Protein content of human SNU-C5 colorectal cancer cells infected with an effector-deficient enteropathogenic E. coli [1-414 of 9121]

Enteropathogenic E. coli (EPEC) attaches to gut epithelial cells and uses a type III secretion system to inject effector proteins. One of these, Tir, inserts into the host membrane and is clustered by the bacterial adhesin intimin. The EPEC-0 strain is an engineered derivative that lacks the effectors, including Tir. SNU-C5 colorectal cancer cells were infected with EPEC-0 for 2 hours and then lysed together with any bacteria still bound to them.

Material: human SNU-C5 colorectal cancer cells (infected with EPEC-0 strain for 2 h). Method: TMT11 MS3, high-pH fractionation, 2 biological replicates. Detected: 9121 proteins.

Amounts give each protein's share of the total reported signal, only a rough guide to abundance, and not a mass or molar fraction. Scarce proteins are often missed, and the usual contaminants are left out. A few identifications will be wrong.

  AHNAK, Neuroblast differentiation-associated protein AHNAK — 1.1%
  PLEC, Plectin — 0.73%
  FLNA, Filamin-A — 0.6%
  KRT8, Keratin, type II cytoskeletal 8 — 0.54%
  MYH9, Myosin-9 — 0.42%
  FLNB, Filamin-B — 0.41%
  KRT18, Keratin, type I cytoskeletal 18 — 0.41%
  GAPDH, Glyceraldehyde-3-phosphate dehydrogenase — 0.38%
  DSP, Desmoplakin — 0.3%
  SPTAN1, Spectrin alpha chain, non-erythrocytic 1 — 0.3%
  EEF2, Elongation factor 2 — 0.28%
  PKM, Pyruvate kinase PKM — 0.27%
  MYOF, Myoferlin — 0.27%
  PRKDC, DNA-dependent protein kinase catalytic subunit — 0.26%
  HSPA8, Heat shock cognate 71 kDa protein — 0.25%
  DYNC1H1, Cytoplasmic dynein 1 heavy chain 1 — 0.25%
  SPTBN1, Spectrin beta chain, non-erythrocytic 1 — 0.22%
  LMNA, Prelamin-A/C — 0.22%
  MKI67, Proliferation marker protein Ki-67 — 0.22%
  HSPD1, 60 kDa heat shock protein, mitochondrial — 0.21%
  FASN, Fatty acid synthase — 0.21%
  ENO1, Alpha-enolase — 0.2%
  SNRNP200, U5 small nuclear ribonucleoprotein 200 kDa helicase — 0.2%
  NCL, Nucleolin — 0.2%
  EEF1A1, Elongation factor 1-alpha 1 — 0.19%
  HSPA5, Endoplasmic reticulum chaperone BiP — 0.19%
  AHNAK2, Protein AHNAK2 — 0.19%
  PRPF8, Pre-mRNA-processing-splicing factor 8 — 0.18%
  GCN1, Stalled ribosome sensor GCN1 — 0.18%
  P4HB, Protein disulfide-isomerase — 0.18%
  HSPA9, Stress-70 protein, mitochondrial — 0.17%
  ACTN4, Alpha-actinin-4 — 0.17%
  TLN1, Talin-1 — 0.16%
  IQGAP1, Ras GTPase-activating-like protein IQGAP1 — 0.16%
  LRPPRC, Leucine-rich PPR motif-containing protein, mitochondrial — 0.16%
  TPR, Nucleoprotein TPR — 0.16%
  H4C1, Histone H4 — 0.16%
  RRBP1, Ribosome-binding protein 1 — 0.16%
  DDX21, Nucleolar RNA helicase 2 — 0.16%
  HSP90B1, Endoplasmin — 0.15%
  HNRNPU, Heterogeneous nuclear ribonucleoprotein U — 0.15%
  EPRS1, Bifunctional glutamate/proline--tRNA ligase — 0.15%
  EZR, Ezrin — 0.15%
  STIP1, Stress-induced-phosphoprotein 1 — 0.15%
  HSP90AB1, Heat shock protein HSP 90-beta — 0.14%
  LDHB, L-lactate dehydrogenase B chain — 0.14%
  PFN1, Profilin-1 — 0.14%
  KRT7, Keratin, type II cytoskeletal 7 — 0.14%
  MACF1, Microtubule-actin cross-linking factor 1, isoforms 1/2/3/4/5 — 0.14%
  CLTC, Clathrin heavy chain 1 — 0.14%
  TPI1, Triosephosphate isomerase — 0.13%
  VCL, Vinculin — 0.13%
  HSPA4, Heat shock 70 kDa protein 4 — 0.13%
  COPA, Coatomer subunit alpha — 0.13%
  PARP1, Poly [ADP-ribose] polymerase 1 — 0.12%
  ITGB4, Integrin beta-4 — 0.12%
  PDIA3, Protein disulfide-isomerase A3 — 0.12%
  NPM1, Nucleophosmin — 0.12%
  XRCC6, X-ray repair cross-complementing protein 6 — 0.12%
  HSP90AA1, Heat shock protein HSP 90-alpha — 0.12%
  CCT5, T-complex protein 1 subunit epsilon — 0.12%
  MAP4, Microtubule-associated protein 4 — 0.12%
  DHX9, ATP-dependent RNA helicase A — 0.12%
  EIF3A, Eukaryotic translation initiation factor 3 subunit A — 0.12%
  HNRNPM, Heterogeneous nuclear ribonucleoprotein M — 0.12%
  EEF1G, Elongation factor 1-gamma — 0.12%
  CCT8, T-complex protein 1 subunit theta — 0.12%
  CKAP5, Cytoskeleton-associated protein 5 — 0.11%
  PGK1, Phosphoglycerate kinase 1 — 0.11%
  SMC3, Structural maintenance of chromosomes protein 3 — 0.11%
  KTN1, Kinectin — 0.11%
  KRT19, Keratin, type I cytoskeletal 19 — 0.11%
  PPIA, Peptidyl-prolyl cis-trans isomerase A — 0.11%
  TCOF1, Treacle protein — 0.11%
  PDIA4, Protein disulfide-isomerase A4 — 0.11%
  ANXA2, Annexin A2 — 0.11%
  PDCD6IP, Programmed cell death 6-interacting protein — 0.11%
  LDHA, L-lactate dehydrogenase A chain — 0.11%
  IARS1, Isoleucine--tRNA ligase, cytoplasmic — 0.11%
  RPL7, Large ribosomal subunit protein uL30 — 0.11%
  PPL, Periplakin — 0.11%
  UBA1, Ubiquitin-like modifier-activating enzyme 1 — 0.11%
  HDLBP, Vigilin — 0.11%
  SMC1A, Structural maintenance of chromosomes protein 1A — 0.11%
  MTHFD1, C-1-tetrahydrofolate synthase, cytoplasmic — 0.1%
  KIF5B, Kinesin-1 heavy chain — 0.1%
  ATP5F1A, ATP synthase F(1) complex subunit alpha, mitochondrial — 0.1%
  CSE1L, Exportin-2 — 0.1%
  ACTB, Actin, cytoplasmic 1 — 0.1%
  PRDX1, Peroxiredoxin-1 — 0.099%
  XRCC5, X-ray repair cross-complementing protein 5 — 0.096%
  TOP1, DNA topoisomerase 1 — 0.096%
  GTF2I, General transcription factor II-I — 0.095%
  CAND1, Cullin-associated NEDD8-dissociated protein 1 — 0.094%
  EIF5B, Eukaryotic translation initiation factor 5B — 0.094%
  SMC2, Structural maintenance of chromosomes protein 2 — 0.094%
  CCT3, T-complex protein 1 subunit gamma — 0.093%
  ACLY, ATP-citrate synthase — 0.091%
  RPL3, Large ribosomal subunit protein uL3 — 0.091%
  VCP, Transitional endoplasmic reticulum ATPase — 0.09%
  IPO5, Importin-5 — 0.09%
  LARS1, Leucine--tRNA ligase, cytoplasmic — 0.09%
  YWHAZ, 14-3-3 protein zeta/delta — 0.089%
  UBR4, E3 ubiquitin-protein ligase UBR4 — 0.089%
  RANBP2, E3 SUMO-protein ligase RanBP2 — 0.088%
  NUDC, Nuclear migration protein nudC — 0.087%
  GART, Trifunctional purine biosynthetic protein adenosine-3 — 0.087%
  SND1, Staphylococcal nuclease domain-containing protein 1 — 0.087%
  HSPE1, 10 kDa heat shock protein, mitochondrial — 0.087%
  ACTN1, Alpha-actinin-1 — 0.087%
  SF3B1, Splicing factor 3B subunit 1 — 0.087%
  PSMD1, 26S proteasome non-ATPase regulatory subunit 1 — 0.087%
  GARS1, Glycine--tRNA ligase — 0.087%
  ATP1A1, Sodium/potassium-transporting ATPase subunit alpha-1 — 0.086%
  CTTN, Src substrate cortactin — 0.086%
  YARS1, Tyrosine--tRNA ligase, cytoplasmic — 0.086%
  WDR1, WD repeat-containing protein 1 — 0.085%
  HNRNPA2B1, Heterogeneous nuclear ribonucleoproteins A2/B1 — 0.085%
  XPO1, Exportin-1 — 0.085%
  COPB1, Coatomer subunit beta — 0.084%
  NUMA1, Nuclear mitotic apparatus protein 1 — 0.084%
  AKAP12, A-kinase anchor protein 12 — 0.083%
  CFL1, Cofilin-1 — 0.083%
  NOLC1, Nucleolar and coiled-body phosphoprotein 1 — 0.083%
  TKT, Transketolase — 0.083%
  AHCY, Adenosylhomocysteinase — 0.083%
  TOP2A, DNA topoisomerase 2-alpha — 0.083%
  H1-5, Histone H1.5 — 0.082%
  VARS1, Valine--tRNA ligase — 0.082%
  TUFM, Elongation factor Tu, mitochondrial — 0.081%
  RPS3, Small ribosomal subunit protein uS3 — 0.08%
  RPL7A, Large ribosomal subunit protein eL8 — 0.08%
  CTNNA1, Catenin alpha-1 — 0.08%
  ITGA6, Integrin alpha-6 — 0.08%
  HNRNPK, Heterogeneous nuclear ribonucleoprotein K — 0.08%
  SMC4, Structural maintenance of chromosomes protein 4 — 0.08%
  EIF4G1, Eukaryotic translation initiation factor 4 gamma 1 — 0.079%
  DARS1, Aspartate--tRNA ligase, cytoplasmic — 0.079%
  ALDOA, Fructose-bisphosphate aldolase A — 0.079%
  DDX1, ATP-dependent RNA helicase DDX1 — 0.079%
  DIAPH1, Protein diaphanous homolog 1 — 0.079%
  HUWE1, E3 ubiquitin-protein ligase HUWE1 — 0.079%
  CHD4, Chromodomain-helicase-DNA-binding protein 4 — 0.078%
  CCT2, T-complex protein 1 subunit beta — 0.078%
  SF3B2, Splicing factor 3B subunit 2 — 0.078%
  PDCD11, Protein RRP5 homolog — 0.078%
  PCNA, Proliferating cell nuclear antigen — 0.078%
  HYOU1, Hypoxia up-regulated protein 1 — 0.077%
  CCT7, T-complex protein 1 subunit eta — 0.077%
  TJP1, Tight junction protein 1 — 0.077%
  ITPR3, Inositol 1,4,5-trisphosphate-gated calcium channel ITPR3 — 0.077%
  NPEPPS, Puromycin-sensitive aminopeptidase — 0.077%
  DDX46, Probable ATP-dependent RNA helicase DDX46 — 0.077%
  ATP2A2, Sarcoplasmic/endoplasmic reticulum calcium ATPase 2 — 0.077%
  RPS2, Small ribosomal subunit protein uS5 — 0.076%
  GSTP1, Glutathione S-transferase P — 0.076%
  CAP1, Adenylyl cyclase-associated protein 1 — 0.076%
  MDH2, Malate dehydrogenase, mitochondrial — 0.076%
  UBA6, Ubiquitin-like modifier-activating enzyme 6 — 0.076%
  DHX15, ATP-dependent RNA helicase DHX15 — 0.076%
  ANLN, Anillin — 0.076%
  EIF3L, Eukaryotic translation initiation factor 3 subunit L — 0.075%
  PPIB, Peptidyl-prolyl cis-trans isomerase B — 0.075%
  ACO2, Aconitate hydratase, mitochondrial — 0.075%
  CTSD, Cathepsin D — 0.075%
  TCP1, T-complex protein 1 subunit alpha — 0.075%
  RPS3A, Small ribosomal subunit protein eS1 — 0.074%
  MCM3, DNA replication licensing factor MCM3 — 0.074%
  PA2G4, Proliferation-associated protein 2G4 — 0.074%
  BCAP31, B-cell receptor-associated protein 31 — 0.074%
  ALDH1A3, Retinaldehyde dehydrogenase 3 — 0.074%
  USP7, Ubiquitin carboxyl-terminal hydrolase 7 — 0.074%
  RSL1D1, Ribosomal L1 domain-containing protein 1 — 0.074%
  FKBP4, Peptidyl-prolyl cis-trans isomerase FKBP4 — 0.074%
  CANX, Calnexin — 0.073%
  AARS1, Alanine--tRNA ligase, cytoplasmic — 0.073%
  GFPT1, Glutamine--fructose-6-phosphate aminotransferase [isomerizing] 1 — 0.073%
  DDB1, DNA damage-binding protein 1 — 0.073%
  OGDH, 2-oxoglutarate dehydrogenase complex component E1 — 0.073%
  MYBBP1A, Myb-binding protein 1A — 0.073%
  CALR, Calreticulin — 0.073%
  TGM2, Protein-glutamine gamma-glutamyltransferase 2 — 0.073%
  TXN, Thioredoxin — 0.073%
  RPS10, Small ribosomal subunit protein eS10 — 0.073%
  TALDO1, Transaldolase — 0.073%
  SERBP1, SERPINE1 mRNA-binding protein 1 — 0.073%
  RPL10A, Large ribosomal subunit protein uL1 — 0.072%
  NONO, Non-POU domain-containing octamer-binding protein — 0.072%
  COPB2, Coatomer subunit beta' — 0.072%
  ADAR, Double-stranded RNA-specific adenosine deaminase — 0.072%
  NSUN2, RNA cytosine C(5)-methyltransferase NSUN2 — 0.072%
  SLK, STE20-like serine/threonine-protein kinase — 0.072%
  SSB, Lupus La protein — 0.072%
  LASP1, LIM and SH3 domain protein 1 — 0.072%
  LRBA, Lipopolysaccharide-responsive and beige-like anchor protein — 0.072%
  PSAP, Prosaposin — 0.072%
  RPL6, Large ribosomal subunit protein eL6 — 0.072%
  CAD, Multifunctional protein CAD — 0.071%
  ATIC, Bifunctional purine biosynthesis protein ATIC — 0.071%
  PSMD2, 26S proteasome non-ATPase regulatory subunit 2 — 0.071%
  RPL4, Large ribosomal subunit protein uL4 — 0.071%
  LMNB1, Lamin-B1 — 0.071%
  CCT4, T-complex protein 1 subunit delta — 0.071%
  SUPT16H, FACT complex subunit SPT16 — 0.071%
  TARS1, Threonine--tRNA ligase 1, cytoplasmic — 0.071%
  FLII, Protein flightless-1 homolog — 0.07%
  ANXA1, Annexin A1 — 0.07%
  MCM4, DNA replication licensing factor MCM4 — 0.07%
  ILF3, Interleukin enhancer-binding factor 3 — 0.069%
  SF3B3, Splicing factor 3B subunit 3 — 0.069%
  MCM6, DNA replication licensing factor MCM6 — 0.069%
  EIF3B, Eukaryotic translation initiation factor 3 subunit B — 0.069%
  NUP93, Nuclear pore complex protein Nup93 — 0.069%
  NUP205, Nuclear pore complex protein Nup205 — 0.069%
  TRIM28, Transcription intermediary factor 1-beta — 0.069%
  EEA1, Early endosome antigen 1 — 0.069%
  EIF4G2, Eukaryotic translation initiation factor 4 gamma 2 — 0.069%
  PRRC2C, Protein PRRC2C — 0.068%
  IMMT, MICOS complex subunit MIC60 — 0.068%
  EIF3CL, Eukaryotic translation initiation factor 3 subunit C-like protein — 0.068%
  SFPQ, Splicing factor, proline- and glutamine-rich — 0.068%
  DDX5, Probable ATP-dependent RNA helicase DDX5 — 0.068%
  TPP2, Tripeptidyl-peptidase 2 — 0.068%
  RPL23A, Large ribosomal subunit protein uL23 — 0.068%
  TPX2, Targeting protein for Xklp2 — 0.068%
  TFRC, Transferrin receptor protein 1 — 0.068%
  ATP5F1B, ATP synthase F(1) complex subunit beta, mitochondrial — 0.068%
  SERPINB5, Serpin B5 — 0.068%
  NASP, Nuclear autoantigenic sperm protein — 0.067%
  SYNCRIP, Heterogeneous nuclear ribonucleoprotein Q — 0.067%
  PAICS, Bifunctional phosphoribosylaminoimidazole carboxylase/phosphoribosylaminoimidazole succinocarboxamide synthetase — 0.067%
  KHSRP, Far upstream element-binding protein 2 — 0.067%
  CAPN1, Calpain-1 catalytic subunit — 0.067%
  EFTUD2, 116 kDa U5 small nuclear ribonucleoprotein component — 0.067%
  NOP2, 28S rRNA (cytosine(4447)-C(5))-methyltransferase — 0.067%
  SEPTIN9, Septin-9 — 0.066%
  HCFC1, Host cell factor 1 — 0.066%
  RARS1, Arginine--tRNA ligase, cytoplasmic — 0.066%
  HEATR1, HEAT repeat-containing protein 1 — 0.066%
  NCAPD2, Condensin complex subunit 1 — 0.066%
  G3BP1, Ras GTPase-activating protein-binding protein 1 — 0.066%
  RPLP0, Large ribosomal subunit protein uL10 — 0.065%
  NAA15, N-alpha-acetyltransferase 15, NatA auxiliary subunit — 0.065%
  IARS2, Isoleucine--tRNA ligase, mitochondrial — 0.065%
  ITGB1, Integrin beta-1 — 0.065%
  QARS1, Glutamine--tRNA ligase — 0.064%
  GMPS, GMP synthase [glutamine-hydrolyzing] — 0.064%
  UGGT1, UDP-glucose:glycoprotein glucosyltransferase 1 — 0.064%
  SF3A1, Splicing factor 3A subunit 1 — 0.064%
  HNRNPL, Heterogeneous nuclear ribonucleoprotein L — 0.064%
  CORO1C, Coronin-1C — 0.064%
  HSPH1, Heat shock protein 105 kDa — 0.064%
  PSMC2, 26S proteasome regulatory subunit 7 — 0.064%
  ASNS, Asparagine synthetase [glutamine-hydrolyzing] — 0.064%
  GOLGB1, Golgin subfamily B member 1 — 0.064%
  RPN1, Dolichyl-diphosphooligosaccharide--protein glycosyltransferase subunit 1 — 0.064%
  UTP20, Small subunit processome component 20 homolog — 0.064%
  KARS1, Lysine--tRNA ligase — 0.063%
  RPS4X, Small ribosomal subunit protein eS4, X isoform — 0.063%
  ARCN1, Coatomer subunit delta — 0.063%
  CALB2, Calretinin — 0.063%
  ABCF2, ATP-binding cassette sub-family F member 2 — 0.063%
  CSDE1, Cold shock domain-containing protein E1 — 0.063%
  RTCB, RNA-splicing ligase RtcB homolog — 0.063%
  ECPAS, Proteasome adapter and scaffold protein ECM29 — 0.062%
  HADHA, Trifunctional enzyme subunit alpha, mitochondrial — 0.062%
  RPL5, Large ribosomal subunit protein uL18 — 0.062%
  CCT6A, T-complex protein 1 subunit zeta — 0.062%
  EPHA2, Ephrin type-A receptor 2 — 0.062%
  EEF1B2, Elongation factor 1-beta — 0.061%
  IDE, Insulin-degrading enzyme — 0.061%
  ABCE1, ATP-binding cassette sub-family E member 1 — 0.061%
  ETF1, Eukaryotic peptide chain release factor subunit 1 — 0.061%
  HNRNPR, Heterogeneous nuclear ribonucleoprotein R — 0.061%
  HNRNPUL2, Heterogeneous nuclear ribonucleoprotein U-like protein 2 — 0.061%
  HMGB1, High mobility group protein B1 — 0.06%
  PRPF6, Pre-mRNA-processing factor 6 — 0.06%
  OLA1, Obg-like ATPase 1 — 0.06%
  GDA, Guanine deaminase — 0.06%
  H1-4, Histone H1.4 — 0.06%
  PRDX3, Thioredoxin-dependent peroxide reductase, mitochondrial — 0.06%
  PSMC3, 26S proteasome regulatory subunit 6A — 0.06%
  ST13, Hsc70-interacting protein — 0.06%
  RACK1, Small ribosomal subunit protein RACK1 — 0.06%
  RPL18A, Large ribosomal subunit protein eL20 — 0.06%
  DNAJA2, DnaJ homolog subfamily A member 2 — 0.059%
  LRRC59, Leucine-rich repeat-containing protein 59 — 0.059%
  YWHAE, 14-3-3 protein epsilon — 0.059%
  SSRP1, FACT complex subunit SSRP1 — 0.059%
  FBL, rRNA 2'-O-methyltransferase fibrillarin — 0.059%
  HSD17B4, Peroxisomal multifunctional enzyme type 2 — 0.059%
  DDX17, Probable ATP-dependent RNA helicase DDX17 — 0.058%
  KPNB1, Importin subunit beta-1 — 0.058%
  RUVBL1, RuvB-like 1 — 0.058%
  UPF1, Regulator of nonsense transcripts 1 — 0.058%
  MCM5, DNA replication licensing factor MCM5 — 0.058%
  CARS1, Cysteine--tRNA ligase, cytoplasmic — 0.058%
  RECQL, ATP-dependent DNA helicase Q1 — 0.058%
  PSAT1, Phosphoserine aminotransferase — 0.058%
  DDX3X, ATP-dependent RNA helicase DDX3X — 0.058%
  LTA4H, Leukotriene A-4 hydrolase — 0.058%
  EVPL, Envoplakin — 0.058%
  FSCN1, Fascin — 0.058%
  PSMC1, 26S proteasome regulatory subunit 4 — 0.058%
  GTPBP4, GTP-binding protein 4 — 0.057%
  CAST, Calpastatin — 0.057%
  MCM2, DNA replication licensing factor MCM2 — 0.057%
  GEMIN5, Gem-associated protein 5 — 0.057%
  MATR3, Matrin-3 — 0.057%
  PREP, Prolyl endopeptidase — 0.057%
  FH, Fumarate hydratase, mitochondrial — 0.057%
  PABPC1, Polyadenylate-binding protein 1 — 0.057%
  ACIN1, Apoptotic chromatin condensation inducer in the nucleus — 0.057%
  HSPA1B, Heat shock 70 kDa protein 1B — 0.057%
  TJP2, Tight junction protein 2 — 0.057%
  H2BC12L, Histone H2B type F-S — 0.057%
  XRN2, 5'-3' exoribonuclease 2 — 0.057%
  COPG1, Coatomer subunit gamma-1 — 0.057%
  POLR2A, DNA-directed RNA polymerase II subunit RPB1 — 0.057%
  SRP54, Signal recognition particle subunit SRP54 — 0.057%
  RPL13A, Large ribosomal subunit protein uL13 — 0.056%
  RNPEP, Aminopeptidase B — 0.056%
  MARS1, Methionine--tRNA ligase, cytoplasmic — 0.056%
  POLR1A, DNA-directed RNA polymerase I subunit RPA1 — 0.056%
  EIF2A, Eukaryotic translation initiation factor 2A — 0.056%
  SH3KBP1, SH3 domain-containing kinase-binding protein 1 — 0.056%
  PSME1, Proteasome activator complex subunit 1 — 0.056%
  RPL17, Large ribosomal subunit protein uL22 — 0.056%
  HK1, Hexokinase-1 — 0.055%
  RANGAP1, Ran GTPase-activating protein 1 — 0.055%
  S100A6, Protein S100-A6 — 0.055%
  BCLAF1, Bcl-2-associated transcription factor 1 — 0.055%
  LAP3, Cytosol aminopeptidase — 0.055%
  ANXA3, Annexin A3 — 0.055%
  TES, Testin — 0.055%
  STMN1, Stathmin — 0.055%
  SRRM2, Serine/arginine repetitive matrix protein 2 — 0.055%
  DNMT1, DNA (cytosine-5)-methyltransferase 1 — 0.055%
  SRRT, Serrate RNA effector molecule homolog — 0.055%
  EGFR, Epidermal growth factor receptor — 0.055%
  SON, Protein SON — 0.055%
  MDN1, Midasin — 0.055%
  CCAR2, Cell cycle and apoptosis regulator protein 2 — 0.054%
  RRM1, Ribonucleoside-diphosphate reductase large subunit — 0.054%
  DST, Dystonin — 0.054%
  EPB41L2, Band 4.1-like protein 2 — 0.054%
  DKC1, H/ACA ribonucleoprotein complex subunit DKC1 — 0.054%
  MSH6, DNA mismatch repair protein Msh6 — 0.054%
  CTNND1, Catenin delta-1 — 0.054%
  NUP98, Nuclear pore complex protein Nup98-Nup96 — 0.054%
  PNN, Pinin — 0.054%
  SRP72, Signal recognition particle subunit SRP72 — 0.053%
  CAPZB, F-actin-capping protein subunit beta — 0.053%
  DNM1L, Dynamin-1-like protein — 0.053%
  MYO1C, Unconventional myosin-Ic — 0.053%
  TAGLN2, Transgelin-2 — 0.053%
  STRAP, Serine-threonine kinase receptor-associated protein — 0.053%
  PPA1, Inorganic pyrophosphatase — 0.053%
  NOP56, Nucleolar protein 56 — 0.053%
  NSF, Vesicle-fusing ATPase — 0.052%
  RAN, GTP-binding nuclear protein Ran — 0.052%
  GPI, Glucose-6-phosphate isomerase — 0.052%
  HMGA1, High mobility group protein HMG-I/HMG-Y — 0.052%
  TRAP1, Heat shock protein 75 kDa, mitochondrial — 0.052%
  IMPDH2, Inosine-5'-monophosphate dehydrogenase 2 — 0.052%
  LRRFIP1, Leucine-rich repeat flightless-interacting protein 1 — 0.052%
  GANAB, Neutral alpha-glucosidase AB — 0.052%
  NUP155, Nuclear pore complex protein Nup155 — 0.052%
  GDI2, Rab GDP dissociation inhibitor beta — 0.052%
  SLC3A2, Amino acid transporter heavy chain SLC3A2 — 0.052%
  ANXA5, Annexin A5 — 0.052%
  SEC31A, Protein transport protein Sec31A — 0.052%
  DIDO1, Death-inducer obliterator 1 — 0.052%
  ALDH18A1, Delta-1-pyrroline-5-carboxylate synthase — 0.052%
  RTRAF, RNA transcription, translation and transport factor protein — 0.051%
  PNPT1, Polyribonucleotide nucleotidyltransferase 1, mitochondrial — 0.051%
  EIF5A, Eukaryotic translation initiation factor 5A-1 — 0.051%
  OPA1, Dynamin-like GTPase OPA1, mitochondrial — 0.051%
  SMCHD1, Structural maintenance of chromosomes flexible hinge domain-containing protein 1 — 0.051%
  CNOT1, CCR4-NOT transcription complex subunit 1 — 0.051%
  FAM120A, Constitutive coactivator of PPAR-gamma-like protein 1 — 0.051%
  NARS1, Asparagine--tRNA ligase, cytoplasmic — 0.051%
  CLIC1, Chloride intracellular channel protein 1 — 0.05%
  CS, Citrate synthase, mitochondrial — 0.05%
  DNAJA1, DnaJ homolog subfamily A member 1 — 0.05%
  RCC2, Protein RCC2 — 0.05%
  MDH1, Malate dehydrogenase, cytoplasmic — 0.05%
  PYGB, Glycogen phosphorylase, brain form — 0.05%
  AIMP1, Aminoacyl tRNA synthase complex-interacting multifunctional protein 1 — 0.05%
  MACROH2A1, Core histone macro-H2A.1 — 0.05%
  NCKAP1, Nck-associated protein 1 — 0.05%
  CDK1, Cyclin-dependent kinase 1 — 0.05%
  DHX30, ATP-dependent RNA helicase DHX30 — 0.05%
  PPP2R1A, Serine/threonine-protein phosphatase 2A 65 kDa regulatory subunit A alpha isoform — 0.049%
  EIF2S2, Eukaryotic translation initiation factor 2 subunit 2 — 0.049%
  EIF2S3, Eukaryotic translation initiation factor 2 subunit 3 — 0.049%
  PFKP, ATP-dependent 6-phosphofructokinase, platelet type — 0.049%
  HNRNPD, Heterogeneous nuclear ribonucleoprotein D0 — 0.049%
  RBM28, RNA-binding protein 28 — 0.049%
  NOP58, Nucleolar protein 58 — 0.049%
  RPA1, Replication protein A 70 kDa DNA-binding subunit — 0.049%
  CPNE3, Copine-3 — 0.049%
  PLIN3, Perilipin-3 — 0.049%
  PDS5A, Sister chromatid cohesion protein PDS5 homolog A — 0.049%
  DDX42, ATP-dependent RNA helicase DDX42 — 0.049%
  RPSA, Small ribosomal subunit protein uS2 — 0.048%
  FARSB, Phenylalanine--tRNA ligase beta subunit — 0.048%
  NIBAN2, Protein Niban 2 — 0.048%
  PSMD3, 26S proteasome non-ATPase regulatory subunit 3 — 0.048%
  ZFR, Zinc finger RNA-binding protein — 0.048%
  CNN2, Calponin-2 — 0.048%
  MTREX, Exosome RNA helicase MTR4 — 0.048%
  PSMC4, 26S proteasome regulatory subunit 6B — 0.048%
  EHD1, EH domain-containing protein 1 — 0.048%

Host epithelial proteins dominate the top of the list, led by AHNAK, plectin, filamins and keratins 8 and 18. Bacterial proteins such as Etp, WzzB and RpoN appear far down, which fits a modest load of attached bacteria in the lysate.